Slc14a1 (Urea transporter 1) in Mus musculus [Q8VHL0]

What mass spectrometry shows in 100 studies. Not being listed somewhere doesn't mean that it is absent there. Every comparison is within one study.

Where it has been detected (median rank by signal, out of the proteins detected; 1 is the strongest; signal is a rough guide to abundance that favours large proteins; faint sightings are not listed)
  femur — no. 1300 of 6200 (1 study)
  calvaria — no. 1300 of 4600 (1 study)
  blood basophils — no. 1200 of 3700 (1 study)
  forearm bone — no. 1500 of 6400 (1 study)
  pelvis — no. 1600 of 6100 (1 study)
  lineage-negative bone marrow cells — no. 1300 of 4000 (1 study)
  bone marrow — no. 2100 of 7600 (2 studies, 1200 to 3100)
  reticulocytes — no. 1100 of 2000 (1 study)
  hypothalamus — no. 2000 of 6700 (4 studies, 1700 to 3100)
  cortex — no. 2200 of 6700 (1 study)
  spleen — no. 2400 of 7000 (10 studies, middle half 1700 to 3000)
  circle of Willis — no. 1800 of 4000 (1 study)
  blood myeloid cells — no. 2300 of 6000 (1 study)
  lung — no. 2500 of 7400 (8 studies, middle half 1800 to 4300)
  hippocampus — no. 2300 of 5600 (16 studies, middle half 2100 to 3000)
  cerebellum — no. 2600 of 6900 (3 studies, 2300 to 2600)
  retina — no. 2400 of 5400 (6 studies, 1400 to 3100)
  splenic red pulp macrophages — no. 2600 of 6400 (1 study)
  spinal cord stem cell cultures — no. 2900 of 7700 (1 study)
  astrocytes — no. 2700 of 6200 (1 study)
  brain — no. 2900 of 6700 (17 studies, middle half 2500 to 3400)
  neural retina — no. 3100 of 6200 (2 studies, 2700 to 3500)
  liver — no. 3400 of 7400 (4 studies, 2600 to 6300)
  Ba/F3 cells — no. 3100 of 5700 (1 study)
  thalamus — no. 3900 of 8800 (1 study)
  LLC cells — no. 3200 of 5500 (1 study)
  bEnd.3 cells — no. 3200 of 5600 (1 study)
  cerebral cortex — no. 3800 of 7100 (4 studies, 3100 to 5200)
  kidney — no. 4000 of 7000 (4 studies, 2700 to 4600)
  striatum — no. 4400 of 8300 (2 studies, 3700 to 5100)
  preosteoclasts — no. 3600 of 5600 (1 study)
  cardiomyocytes — no. 3600 of 5500 (1 study)
  bone marrow inflammatory monocytes — no. 4000 of 6700 (1 study)
  kidney glomerulus — no. 4800 of 8800 (1 study)
  thoracic aorta — no. 4700 of 7900 (1 study)
  hippocampal graft (Homo sapiens with Mus musculus) — no. 4900 of 7600 (1 study)

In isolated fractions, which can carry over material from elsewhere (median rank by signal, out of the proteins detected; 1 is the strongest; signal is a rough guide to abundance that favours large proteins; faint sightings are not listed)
  blood plasma, extracellular vesicles — no. 190 of 670 (1 study)
  heart, mitochondria — no. 400 of 2000 (1 study)
  spleen, integral membranes — no. 640 of 2200 (1 study)
  brain microvessels, microvascular fragments — no. 1900 of 9100 (1 study)
  hippocampus, synaptosomes — no. 2400 of 8100 (1 study)

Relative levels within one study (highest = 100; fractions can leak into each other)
  lung 100, spleen 8
  cerebellum 100, hippocampus 68, cerebral cortex 46
  brain 100, kidney 73, liver 33
  spleen 100, brain 78, lung 55, bone marrow 45, down to heart 29
  dorsal spinal cord 100

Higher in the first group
  4 weeks vs 1 week of age, in brain of C57BL/6J mice: 2x (n=9)
  lysolecithin lesion at 7 dpi vs no injection, in corpus callosum of mice: 2.7x (n=4)
  lysolecithin lesion at 14 dpi vs no injection, in corpus callosum of mice: 3.3x (n=5)
  Elp3 knockout vs control, both with 50 nM rapamycin, in mouse EPP2 pancreatic cancer cells with doxycycline-induced Cas9: 2.3x (n=5)
  50 nM rapamycin (40 h) vs DMSO in Ctu1 knockout cells, in mouse EPP2 pancreatic cancer cells with doxycycline-induced Cas9: 1.5x (n=5)
  50 nM rapamycin (40 h) vs DMSO in Elp3 knockout cells, in mouse EPP2 pancreatic cancer cells with doxycycline-induced Cas9: 1.8x (n=5)
  Tg-SwDI vs wild type, both placebo treated, in hippocampus of female mice: 1.7x (n=4)
  postnatal day 5 vs day 2, in oocytes isolated from mouse ovaries: quantified only in P5 (n=6)
  glutamatergic neuron-specific Fbxo7 knockout vs wild type, in synaptic membrane fraction from striatum of mice: 2.7x (n=3)

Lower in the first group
  CD3/CD28 stimulation for 48 h vs not stimulated, Foxk1 knockout, in CD8+ T cells from wild-type mice: 3x (n=4)
  heterozygous Chchd10 mutant knock-in vs wild type, in heart tissue of mice: 1.6x (n=4)
  hepatocyte Tsc1 knockout vs wild type, in livers of adult female mice after 24 h fasting: 1.5x (n=4)
  hepatocyte Tsc1 knockout with RagA GTP vs wild type, in livers of adult female mice after 24 h fasting: 1.9x (n=4)
  bleomycin-induced fibrosis at day 28 vs healthy day 0, in lung tissue of mice: 1.7x (n=4)
  bleomycin (21 days) vs PBS, in wild type, in lung of adult C57BL/6J mice: 1.4x (n=3)
  MARCH1 overexpression vs control vector, in cell-surface proteins captured from mouse M1 myeloid leukemia cells: 1.8x (n=5)
  postnatal day 10 vs day 5, in oocytes isolated from mouse ovaries: quantified only in P5 (n=6)

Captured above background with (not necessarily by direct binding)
  FZD4-BioID pull-down vs GFP-BioID pull-down, in streptavidin pull-downs of V5-FZD4-BioID from mouse bEnd.3 brain endothelial cells vs streptavidin pull-downs of GFP-BioID from mouse bEnd.3 brain endothelial cells: 3.1x (n=2)

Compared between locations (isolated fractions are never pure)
  dorsal spinal cord vs dorsal root ganglia, in Mus musculus: quantified only in Spinal cord (n=6)
  kidney vs brain, in Mus musculus: 1.4x lower (n=2)
  liver vs brain, in Mus musculus: 3.1x lower (n=2)
  lung vs kidney, in Mus musculus: quantified only in lung (n=3)
  lung vs liver, ZT7, in Mus musculus nuclear extract: quantified only in Lung ZT7 (n=3)
  lung vs liver, ZT10, in Mus musculus nuclear extract: quantified only in Lung ZT10 (n=3)

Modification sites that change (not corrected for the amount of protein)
  S4 phosphorylation (Q8VHL0): pilocarpine-induced status epilepticus vs mock treatment, both 24 h after, diazepam given to both, in hippocampus of adult male C57BL/6N mice: 1.5x higher (n=4)